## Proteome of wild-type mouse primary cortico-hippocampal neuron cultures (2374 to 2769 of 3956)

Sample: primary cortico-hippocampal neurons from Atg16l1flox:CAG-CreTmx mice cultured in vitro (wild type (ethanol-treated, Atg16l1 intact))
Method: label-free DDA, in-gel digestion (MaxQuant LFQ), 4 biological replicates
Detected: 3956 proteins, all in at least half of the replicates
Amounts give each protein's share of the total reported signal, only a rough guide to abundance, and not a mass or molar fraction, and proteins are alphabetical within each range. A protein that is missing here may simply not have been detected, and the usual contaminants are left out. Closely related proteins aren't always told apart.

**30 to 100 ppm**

| symbol | protein |
| --- | --- |
| Asap1 | Arf-GAP with SH3 domain, ANK repeat and PH domain-containing protein 1 |
| Carm1 | Histone-arginine methyltransferase CARM1 |
| Cdc5l | Cell division cycle 5-like protein |
| Chmp5 | Charged multivesicular body protein 5 |
| Cirbp | Cold-inducible RNA-binding protein |
| Cluh | Clustered mitochondria protein homolog |
| Dhcr7 | 7-dehydrocholesterol reductase |
| Frmd4a | FERM domain-containing protein 4A |
| Hspa1a/Hspa1b | Heat shock 70 kDa protein 1A |
| Icam5 | Intercellular adhesion molecule 5 |
| Igbp1 | Immunoglobulin-binding protein 1 |
| Lrrfip1 | Leucine-rich repeat flightless-interacting protein 1 |
| Macrod1 | ADP-ribose glycohydrolase MACROD1 |
| Mbnl1 | Muscleblind-like protein 1 |
| Mrps7 | Small ribosomal subunit protein uS7m |
| Mta1 | Metastasis-associated protein MTA1 |
| Myo1c | Unconventional myosin-Ic |
| Naglu | Alpha-N-acetylglucosaminidase |
| Nek9 | Serine/threonine-protein kinase Nek9 |
| Nrbp1 | Nuclear receptor-binding protein |
| Nudt21 | Cleavage and polyadenylation specificity factor subunit 5 |
| Pam | Peptidyl-glycine alpha-amidating monooxygenase |
| Pds5a | Sister chromatid cohesion protein PDS5 homolog A |
| Pds5b | Sister chromatid cohesion protein PDS5 homolog B |
| Ppp1r9a | Neurabin-1 |
| Pten | Phosphatidylinositol 3,4,5-trisphosphate 3-phosphatase and dual-specificity protein phosphatase PTEN |
| Rasgrf2 | Ras-specific guanine nucleotide-releasing factor 2 |
| Sbf1 | Myotubularin-related protein 5 |
| Sec23b | Protein transport protein Sec23B |
| Slc25a25 | Mitochondrial adenyl nucleotide antiporter SLC25A25 |
| Specc1 | Cytospin-B |
| Srpk2 | SRSF protein kinase 2 |
| Supv3l1 | ATP-dependent RNA helicase SUPV3L1, mitochondrial |
| Surf4 | Surfeit locus protein 4 |
| Tspan7 | Tetraspanin-7 |
| Ube4b | Ubiquitin conjugation factor E4 B |
| Ubxn4 | UBX domain-containing protein 4 |
| Ufc1 | Ubiquitin-fold modifier-conjugating enzyme 1 |
| Vwa8 | von Willebrand factor A domain-containing protein 8 |
| Zc3h15 | Zinc finger CCCH domain-containing protein 15 |

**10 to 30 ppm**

| symbol | protein name |
| --- | --- |
| Aarsd1 | Alanyl-tRNA editing protein Aarsd1 |
| Abca1 | Phospholipid-transporting ATPase ABCA1 |
| Abcb7 | Iron-sulfur clusters transporter ABCB7, mitochondrial |
| Abcf2 | ATP-binding cassette sub-family F member 2 |
| Abhd14b | Putative protein-lysine deacylase ABHD14B |
| Acp2 | Lysosomal acid phosphatase |
| Actl6a | Actin-like protein 6A |
| Acyp1 | Acylphosphatase-1 |
| Ada | Adenosine deaminase |
| Adam22 | Disintegrin and metalloproteinase domain-containing protein 22 |
| Adgrl3 | Latrophilin-3 |
| Adnp | Activity-dependent neuroprotector homeobox protein |
| Ado | 2-aminoethanethiol dioxygenase |
| Adpgk | ADP-dependent glucokinase |
| Adprs | ADP-ribosylhydrolase ARH3 |
| Afap1 | Actin filament-associated protein 1 |
| Afap1l2 | Actin filament-associated protein 1-like 2 |
| Agap2 | Arf-GAP with GTPase, ANK repeat and PH domain-containing protein 2 |
| Ago2 | Protein argonaute-2 |
| Agpat1 | 1-acyl-sn-glycerol-3-phosphate acyltransferase alpha |
| Agps | Alkyldihydroxyacetonephosphate synthase, peroxisomal |
| Ak5 | Adenylate kinase isoenzyme 5 |
| Akap7 | A-kinase anchor protein 7 isoform alpha |
| Akt3 | RAC-gamma serine/threonine-protein kinase |
| Amer2 | APC membrane recruitment protein 2 |
| Ano10 | Anoctamin-10 |
| Apba1 | Amyloid-beta A4 precursor protein-binding family A member 1 |
| Apool | MICOS complex subunit Mic27 |
| Arfgap2 | ADP-ribosylation factor GTPase-activating protein 2 |
| Arfgap3 | ADP-ribosylation factor GTPase-activating protein 3 |
| Arl15 | ADP-ribosylation factor-like protein 15 |
| Armc8 | Armadillo repeat-containing protein 8 |
| Astn1 | Astrotactin-1 |
| Atp2c1 | Calcium-transporting ATPase type 2C member 1 |
| Atp6ap1 | V-type proton ATPase subunit S1 |
| Atp6ap2 | Renin receptor |
| Atp6v1f | V-type proton ATPase subunit F |
| Babam1 | BRISC and BRCA1-A complex member 1 |
| Bckdhb | 2-oxoisovalerate dehydrogenase subunit beta, mitochondrial |
| Bcr | Breakpoint cluster region protein |
| Bgn | Biglycan |
| Bola1 | BolA-like protein 1 |
| Brsk2 | Serine/threonine-protein kinase BRSK2 |
| C4b | Complement C4-B |
| Cacng8 | Voltage-dependent calcium channel gamma-8 subunit |
| Camkk2 | Calcium/calmodulin-dependent protein kinase kinase 2 |
| Camlg | Guided entry of tail-anchored proteins factor CAMLG |
| Capn1 | Calpain-1 catalytic subunit |
| Cav1 | Caveolin-1 |
| Ccdc25 | Coiled-coil domain-containing protein 25 |
| Ccdc93 | Coiled-coil domain-containing protein 93 |
| Cdc16 | Cell division cycle protein 16 homolog |
| Cdipt | CDP-diacylglycerol--inositol 3-phosphatidyltransferase |
| Cdk17 | Cyclin-dependent kinase 17 |
| Celf4 | CUGBP Elav-like family member 4 |
| Cfap36 | Cilia- and flagella-associated protein 36 |
| Chm | Rab proteins geranylgeranyltransferase component A 1 |
| Chmp1b1 | Charged multivesicular body protein 1B1 |
| Chp1 | Calcineurin B homologous protein 1 |
| Chtop | Chromatin target of PRMT1 protein |
| Clcn3 | H(+)/Cl(-) exchange transporter 3 |
| Clpb | Mitochondrial disaggregase |
| Clpx | ATP-dependent clpX-like chaperone, mitochondrial |
| Cmpk2 | UMP-CMP kinase 2, mitochondrial |
| Cnksr2 | Connector enhancer of kinase suppressor of ras 2 |
| Cnn1 | Calponin-1 |
| Cnpy4 | Protein canopy homolog 4 |
| Coa7 | Cytochrome c oxidase assembly factor 7 |
| Col1a1 | Collagen alpha-1(I) chain |
| Commd3 | COMM domain-containing protein 3 |
| Cpox | Oxygen-dependent coproporphyrinogen-III oxidase, mitochondrial |
| Cpsf7 | Cleavage and polyadenylation specificity factor subunit 7 |
| Creld1 | Protein disulfide isomerase Creld1 |
| Cryab | Alpha-crystallin B chain |
| Ctbp2 | C-terminal-binding protein 2 |
| Cx3cl1 | Fractalkine |
| Dcaf8 | DDB1- and CUL4-associated factor 8 |
| Dhrs4 | Dehydrogenase/reductase SDR family member 4 |
| Dhrs7 | Dehydrogenase/reductase SDR family member 7 |
| Dkc1 | H/ACA ribonucleoprotein complex subunit DKC1 |
| Dnaja3 | DnaJ homolog subfamily A member 3, mitochondrial |
| Dnajb1 | DnaJ homolog subfamily B member 1 |
| Dock4 | Dedicator of cytokinesis protein 4 |
| Dpm1 | Dolichol-phosphate mannosyltransferase subunit 1 |
| Dtd1 | D-aminoacyl-tRNA deacylase 1 |
| Echdc1 | Ethylmalonyl-CoA decarboxylase |
| Eci2 | Enoyl-CoA delta isomerase 2 |
| Elavl2 | ELAV-like protein 2 |
| Elmod1 | ELMO domain-containing protein 1 |
| Emc7 | Endoplasmic reticulum membrane protein complex subunit 7 |
| Eny2 | Transcription and mRNA export factor ENY2 |
| Epn2 | Epsin-2 |
| Ergic3 | Endoplasmic reticulum-Golgi intermediate compartment protein 3 |
| Extl2 | Exostosin-like 2 |
| Fdft1 | Squalene synthase |
| Fdxr | NADPH:adrenodoxin oxidoreductase, mitochondrial |
| Fmnl2 | Formin-like protein 2 |
| Fmr1 | Fragile X messenger ribonucleoprotein 1 |
| Fn3krp | Ketosamine-3-kinase |
| Fnbp1 | Formin-binding protein 1 |
| Fnbp1l | Formin-binding protein 1-like |
| Frmd8 | FERM domain-containing protein 8 |
| Fuca1 | Tissue alpha-L-fucosidase |
| Fundc2 | FUN14 domain-containing protein 2 |
| Fxr2 | RNA-binding protein FXR2 |
| Fxyd6 | FXYD domain-containing ion transport regulator 6 |
| Gabbr1 | Gamma-aminobutyric acid type B receptor subunit 1 |
| Gad1 | Glutamate decarboxylase 1 |
| Galc | Galactocerebrosidase |
| Gbp6 | Guanylate-binding protein 6 |
| Gfus | GDP-L-fucose synthase |
| Ggps1 | Geranylgeranyl pyrophosphate synthase |
| Glipr2 | Golgi-associated plant pathogenesis-related protein 1 |
| Glrx | Glutaredoxin-1 |
| Gmds | GDP-mannose 4,6 dehydratase |
| Gnpda2 | Glucosamine-6-phosphate deaminase 2 |
| Gopc | Golgi-associated PDZ and coiled-coil motif-containing protein |
| Gprasp1 | G-protein coupled receptor-associated sorting protein 1 |
| Grcc10 | Protein C10 |
| Gucy1a1 | Guanylate cyclase soluble subunit alpha-1 |
| H2bu2/H2bc26/H2bc21 | H2B.U histone 2 |
| Hccs | Holocytochrome c-type synthase |
| Hdac6 | Protein deacetylase HDAC6 |
| Hmga1 | High mobility group protein HMG-I/HMG-Y |
| Hmgn3 | High mobility group nucleosome-binding domain-containing protein 3 |
| Hspbp1 | Hsp70-binding protein 1 |
| Htatsf1 | 17S U2 SnRNP complex component HTATSF1 |
| Htra2 | Serine protease HTRA2, mitochondrial |
| Ipo4 | Importin-4 |
| Irf2bpl | Probable E3 ubiquitin-protein ligase IRF2BPL |
| Isoc1 | Isochorismatase domain-containing protein 1 |
| Itpk1 | Inositol-tetrakisphosphate 1-kinase |
| Jpt2 | Jupiter microtubule associated homolog 2 |
| Kcnab2 | Voltage-gated potassium channel subunit beta-2 |
| Lactb2 | Endoribonuclease LACTB2 |
| Lama5 | Laminin subunit alpha-5 |
| Larp1 | La-related protein 1 |
| Lin7a | Protein lin-7 homolog A |
| Lingo1 | Leucine-rich repeat and immunoglobulin-like domain-containing nogo receptor-interacting protein 1 |
| Lrrc40 | Leucine-rich repeat-containing protein 40 |
| Lsm12 | Protein LSM12 |
| Lsm14b | Protein LSM14 homolog B |
| Lsm8 | U6 snRNA-associated Sm-like protein LSm8 |
| Lztfl1 | Leucine zipper transcription factor-like protein 1 |
| Maged1 | Melanoma-associated antigen D1 |
| Marchf5 | E3 ubiquitin-protein ligase MARCHF5 |
| Mavs | Mitochondrial antiviral-signaling protein |
| Mblac2 | Acyl-coenzyme A thioesterase MBLAC2 |
| Mboat7 | Membrane-bound acylglycerophosphatidylinositol O-acyltransferase MBOAT7 |
| Mcrip1 | Mapk-regulated corepressor-interacting protein 1 |
| Mdp1 | Magnesium-dependent phosphatase 1 |
| Micu1 | Calcium uptake protein 1, mitochondrial |
| Mme | Neprilysin |
| Mms19 | MMS19 nucleotide excision repair protein homolog |
| Mob1b/Mob1a | MOB kinase activator 1B |
| Mon2 | Protein MON2 homolog |
| Mras | Ras-related protein M-Ras |
| Mri1 | Methylthioribose-1-phosphate isomerase |
| Mrpl3 | Large ribosomal subunit protein uL3m |
| Mrpl37 | Large ribosomal subunit protein mL37 |
| Mrps23 | Small ribosomal subunit protein mS23 |
| Mrps35 | Small ribosomal subunit protein mS35 |
| Mrrf | Ribosome-recycling factor, mitochondrial |
| Mtmr9 | Myotubularin-related protein 9 |
| Mtss2 | Protein MTSS 2 |
| Mvb12b | Multivesicular body subunit 12B |
| Mvk | Mevalonate kinase |
| Myl9 | Myosin regulatory light polypeptide 9 |
| Myof | Myoferlin |
| Naa25 | N-alpha-acetyltransferase 25, NatB auxiliary subunit |
| Naaa | N-acylethanolamine-hydrolyzing acid amidase |
| Ncbp1 | Nuclear cap-binding protein subunit 1 |
| Nck2 | Cytoplasmic protein NCK2 |
| Ncstn | Nicastrin |
| Ndufa3 | NADH dehydrogenase [ubiquinone] 1 alpha subcomplex subunit 3 |
| Ndufaf2 | NADH dehydrogenase [ubiquinone] 1 alpha subcomplex assembly factor 2 |
| Ndufb1 | NADH dehydrogenase [ubiquinone] 1 beta subcomplex subunit 1 |
| Nedd8 | Ubiquitin-like protein NEDD8 |
| Ngef | Ephexin-1 |
| Nmral1 | NmrA-like family domain-containing protein 1 |
| Npepl1 | Probable aminopeptidase NPEPL1 |
| Npl | N-acetylneuraminate lyase |
| Nrbp2 | Nuclear receptor-binding protein 2 |
| Nsg2 | Neuronal vesicle trafficking-associated protein 2 |
| Nudcd3 | NudC domain-containing protein 3 |
| Nudt9 | ADP-ribose pyrophosphatase, mitochondrial |
| Numa1 | Nuclear mitotic apparatus protein 1 |
| Nup205 | Nucleoporin 205 |
| Nup62 | Nuclear pore glycoprotein p62 |
| Nup98 | Nuclear pore complex protein Nup98-Nup96 |
| Parp1 | Poly [ADP-ribose] polymerase 1 |
| Pcdhgc3 | Protocadherin gamma-C3 |
| Pcyt1b | Choline-phosphate cytidylyltransferase B |
| Pde1a | Dual specificity calcium/calmodulin-dependent 3',5'-cyclic nucleotide phosphodiesterase 1A |
| Pde1b | Dual specificity calcium/calmodulin-dependent 3',5'-cyclic nucleotide phosphodiesterase 1B |
| Pdk3 | [Pyruvate dehydrogenase (acetyl-transferring)] kinase isozyme 3, mitochondrial |
| Pdpr | Pyruvate dehydrogenase phosphatase regulatory subunit, mitochondrial |
| Pfdn4 | Prefoldin subunit 4 |
| Pgrmc2 | Membrane-associated progesterone receptor component 2 |
| Phf5a | PHD finger-like domain-containing protein 5A |
| Pi4ka | Phosphatidylinositol 4-kinase alpha |
| Pip4k2c | Phosphatidylinositol 5-phosphate 4-kinase type-2 gamma |
| Pip4p2 | Type 2 phosphatidylinositol 4,5-bisphosphate 4-phosphatase |
| Pitpnm1 | Membrane-associated phosphatidylinositol transfer protein 1 |
| Plcd1 | 1-phosphatidylinositol 4,5-bisphosphate phosphodiesterase delta-1 |
| Plcd4 | 1-phosphatidylinositol 4,5-bisphosphate phosphodiesterase delta-4 |
| Plxdc2 | Plexin domain-containing protein 2 |
| Plxnd1 | Plexin-D1 |
| Pmm1 | Phosphomannomutase 1 |
| Pmm2 | Phosphomannomutase 2 |
| Pnpt1 | Polyribonucleotide nucleotidyltransferase 1, mitochondrial |
| Pofut1 | GDP-fucose protein O-fucosyltransferase 1 |
| Poglut1 | Protein O-glucosyltransferase 1 |
| Ppm1h | Protein phosphatase 1H |
| Ppp1r12b | Protein phosphatase 1 regulatory subunit 12B |
| Ppp2r5b | Serine/threonine-protein phosphatase 2A 56 kDa regulatory subunit beta isoform |
| Ppp4c | Serine/threonine-protein phosphatase 4 catalytic subunit |
| Prkaa1 | 5'-AMP-activated protein kinase catalytic subunit alpha-1 |
| Prkag1 | 5'-AMP-activated protein kinase subunit gamma-1 |
| Prkag2 | 5'-AMP-activated protein kinase subunit gamma-2 |
| Prrc2a | Protein PRRC2A |
| Prxl2b | Prostamide/prostaglandin F synthase |
| Ptk2b | Protein-tyrosine kinase 2-beta |
| Ptpn1 | Tyrosine-protein phosphatase non-receptor type 1 |
| Pum1 | Pumilio homolog 1 |
| Purg | Purine-rich element-binding protein gamma |
| Pym1 | Partner of Y14 and mago |
| QNG1 | Queuosine 5'-phosphate N-glycosylase/hydrolase |
| Rab11fip5 | Rab11 family-interacting protein 5 |
| Rab23 | Ras-related protein Rab-23 |
| Rab3b | Ras-related protein Rab-3B |
| Rab4a | Ras-related protein Rab-4A |
| Rab4b | Ras-related protein Rab-4B |
| Rab5b | Ras-related protein Rab-5B |
| Rab9a | Ras-related protein Rab-9A |
| Rae1 | mRNA export factor |
| Ralgapb | Ral GTPase-activating protein subunit beta |
| Rasa1 | Ras GTPase-activating protein 1 |
| Rasa3 | Ras GTPase-activating protein 3 |
| Rcc1 | Regulator of chromosome condensation |
| Rdh14 | Retinol dehydrogenase 14 |
| Rfc2 | Replication factor C subunit 2 |
| Rgma | Repulsive guidance molecule A |
| Rgs7 | Regulator of G-protein signaling 7 |
| Rhot2 | Mitochondrial Rho GTPase 2 |
| Rimoc1 | RAB7A-interacting MON1-CCZ1 complex subunit 1 |
| Rims1 | Regulating synaptic membrane exocytosis protein 1 |
| Rlbp1 | Retinaldehyde-binding protein 1 |
| Rnf126 | E3 ubiquitin-protein ligase RNF126 |
| Rnps1 | RNA-binding protein with serine-rich domain 1 |
| RO60 | RNA-binding protein Ro60 |
| Rogdi | Protein rogdi homolog |
| Rp2 | Protein XRP2 |
| Rptor | Regulatory-associated protein of mTOR |
| Rsl1d1 | Ribosomal L1 domain-containing protein 1 |
| S100a16 | Protein S100-A16 |
| S100b | Protein S100-B |
| Scai | Protein SCAI |
| Scg2 | Secretogranin-2 |
| Scoc | Short coiled-coil protein |
| Scyl2 | SCY1-like protein 2 |
| Sdf4 | 45 kDa calcium-binding protein |
| Sdhaf4 | Succinate dehydrogenase assembly factor 4, mitochondrial |
| Sdhc | Succinate dehydrogenase cytochrome b560 subunit, mitochondrial |
| Sec16a | Protein transport protein Sec16A |
| Sec62 | Translocation protein SEC62 |
| Seh1l | Nucleoporin SEH1 |
| Sel1l | Protein sel-1 homolog 1 |
| Selenof | Selenoprotein F |
| Selenoo | Protein adenylyltransferase SelO, mitochondrial |
| Sema7a | Semaphorin-7A |
| Septin10 | Septin-10 |
| Setd7 | Histone-lysine N-methyltransferase SETD7 |
| Sez6l2 | Seizure 6-like protein 2 |
| Sgtb | Small glutamine-rich tetratricopeptide repeat-containing protein beta |
| Sh3kbp1 | SH3 domain-containing kinase-binding protein 1 |
| Slc25a46 | Mitochondrial outer membrane protein SLC25A46 |
| Slc7a5 | Large neutral amino acids transporter small subunit 1 |
| Slirp | SRA stem-loop-interacting RNA-binding protein, mitochondrial |
| Sltm | SAFB-like transcription modulator |
| Smarca5 | SWI/SNF-related matrix-associated actin-dependent regulator of chromatin subfamily A member 5 |
| Smarce1 | SWI/SNF-related matrix-associated actin-dependent regulator of chromatin subfamily E member 1 |
| Smc1a | Structural maintenance of chromosomes protein 1A |
| Smc3 | Structural maintenance of chromosomes protein 3 |
| Smpd1 | Sphingomyelin phosphodiesterase |
| Smpd2 | Sphingomyelin phosphodiesterase 2 |
| Smpd3 | Sphingomyelin phosphodiesterase 3 |
| Smpdl3a | Cyclic GMP-AMP phosphodiesterase SMPDL3A |
| Smpdl3b | Acid sphingomyelinase-like phosphodiesterase 3b |
| Snap23 | Synaptosomal-associated protein 23 |
| Snu13 | NHP2-like protein 1 |
| Snw1 | SNW domain-containing protein 1 |
| Snx4 | Sorting nexin-4 |
| Spcs1 | Signal peptidase complex subunit 1 |
| Specc1l | Cytospin-A |
| Srp68 | Signal recognition particle subunit SRP68 |
| Srp9 | Signal recognition particle 9 kDa protein |
| Ssr1 | Translocon-associated protein subunit alpha |
| Ssrp1 | FACT complex subunit SSRP1 |
| Steap4 | Metalloreductase STEAP4 |
| Strbp | Spermatid perinuclear RNA-binding protein |
| Sult4a1 | Sulfotransferase 4A1 |
| Sumo1 | Small ubiquitin-related modifier 1 |
| Sv2b | Synaptic vesicle glycoprotein 2B |
| Sypl1 | Synaptophysin like 1 |
| Taco1 | Translational activator of cytochrome c oxidase 1 |
| Tars3 | Threonine--tRNA ligase 2, cytoplasmic |
| Tbc1d9b | TBC1 domain family member 9B |
| Tbl1x | F-box-like/WD repeat-containing protein TBL1X |
| Tcp11l1 | T-complex protein 11-like protein 1 |
| Thnsl1 | Threonine synthase-like 1 |
| Timm29 | Mitochondrial import inner membrane translocase subunit Tim29 |
| Timm8b | Mitochondrial import inner membrane translocase subunit Tim8 B |
| Tmem30a | Cell cycle control protein 50A |
| Tmem9b | Transmembrane protein 9B |
| Tom1 | Target of Myb1 membrane trafficking protein |
| Tom1l1 | TOM1-like protein 1 |
| Tomm20 | Mitochondrial import receptor subunit TOM20 homolog |
| Tomm22 | Mitochondrial import receptor subunit TOM22 homolog |
| Tpm2 | Tropomyosin beta chain |
| Tprg1l | Tumor protein p63-regulated gene 1-like protein |
| Tra2a | Transformer-2 protein homolog alpha |
| Trappc10 | Trafficking protein particle complex subunit 10 |
| Trappc11 | Trafficking protein particle complex subunit 11 |
| Trim9 | E3 ubiquitin-protein ligase TRIM9 |
| Ttc1 | Tetratricopeptide repeat protein 1 |
| Tubb6 | Tubulin beta-6 chain |
| Tusc3 | Dolichyl-diphosphooligosaccharide--protein glycosyltransferase subunit TUSC3 |
| Txndc9 | Thioredoxin domain-containing protein 9 |
| Ubap2 | Ubiquitin-associated protein 2 |
| Ube2h | Ubiquitin-conjugating enzyme E2 H |
| Ube2v2 | Ubiquitin-conjugating enzyme E2 variant 2 |
| Ube2z | Ubiquitin-conjugating enzyme E2 Z |
| Ube3c | Ubiquitin-protein ligase E3C |
| Ubfd1 | Ubiquitin domain-containing protein UBFD1 |
| Usp24 | Ubiquitin carboxyl-terminal hydrolase 24 |
| Vasp | Vasodilator-stimulated phosphoprotein |
| Vps18 | Vacuolar protein sorting-associated protein 18 homolog |
| Vps25 | Vacuolar protein-sorting-associated protein 25 |
| Vps39 | Vam6/Vps39-like protein |
| Vps4b | Vacuolar protein sorting-associated protein 4B |
| Vps52 | Vacuolar protein sorting-associated protein 52 homolog |
| Washc2 | WASH complex subunit 2 |
| Washc4 | WASH complex subunit 4 |
| Washc5 | WASH complex subunit 5 |
| Wasl | Actin nucleation-promoting factor WASL |
| Wbp2 | WW domain-binding protein 2 |
| Wdr11 | WD repeat-containing protein 11 |
| Wdr13 | WD repeat-containing protein 13 |
| Wdr18 | WD repeat-containing protein 18 |
| Wdr26 | WD repeat-containing protein 26 |
| Wdr48 | WD repeat-containing protein 48 |
| Wdr6 | tRNA (34-2'-O)-methyltransferase regulator WDR6 |
| Xrn2 | 5'-3' exoribonuclease 2 |
| Znrd2 | Protein ZNRD2 |
| Zyg11b | Protein zyg-11 homolog B |